Uncharacterized protein YdjG (ydjG) in Bacillus subtilis

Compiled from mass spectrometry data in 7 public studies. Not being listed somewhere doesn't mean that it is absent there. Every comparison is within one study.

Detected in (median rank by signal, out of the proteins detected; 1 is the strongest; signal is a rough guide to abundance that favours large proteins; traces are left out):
cultured cells; no. 1000 of 1700 (5 studies, 840 to 1300)
pellicle biofilm; no. 1700 of 2500 (1 study)

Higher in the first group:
3% ethanol (60 min) vs untreated, in Bacillus subtilis PY79 wild-type cells: 2.5x (n=3)
3% ethanol (60 min) vs untreated, in stressosome deletion strain, in Bacillus subtilis PY79 cells with clean deletion of rsbRA-rsbS and all other stressosome components: 4.4x (n=3)
3% ethanol (60 min) vs untreated, in rsbRA/rsbS stop-codon strain, in Bacillus subtilis PY79 cells with stop codons in rsbRA and rsbS and deletion of other stressosome components: 4.5x (n=3)

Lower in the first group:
rsbRA and rsbS stop codons with other stressosome component deletions vs wild type, untreated, in Bacillus subtilis PY79 cells with stop codons in rsbRA and rsbS and deletion of other stressosome components vs Bacillus subtilis PY79 wild-type cells: 1.8x (n=3)
30 min at 54 °C vs before heat shock, wild type, in Bacillus subtilis cultures grown in LB medium at 37 °C: 5.1x (n=3)
60 min at 54 °C vs before heat shock, wild type, in Bacillus subtilis cultures grown in LB medium at 37 °C: 5.9x (n=3)
30 min at 54 °C vs before heat shock, ymcA deletion, in Bacillus subtilis cultures grown in LB medium at 37 °C: 2.9x (n=3)
60 min at 54 °C vs before heat shock, ymcA deletion, in Bacillus subtilis cultures grown in LB medium at 37 °C: 2.9x (n=3)
20 h vs 8 h of biofilm growth, in pellicle biofilm of Bacillus subtilis NCIB 3610: 1.9x (n=3)